== LOC100795673 (Glycine cleavage system P protein) in Glycine max ==

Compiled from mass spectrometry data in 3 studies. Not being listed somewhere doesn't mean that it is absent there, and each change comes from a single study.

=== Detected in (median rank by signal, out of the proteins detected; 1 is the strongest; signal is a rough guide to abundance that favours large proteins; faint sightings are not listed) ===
radicle	rank 1000 of 3100 (1 study)
leaf	rank 540 of 850 (1 study)
root	rank 2700 of 5500 (1 study)

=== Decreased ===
Tetranychus urticae infestation (21 days) vs not infested — leaves of soybean plants (Glycine max) — quantified only in control 21 days (n=3)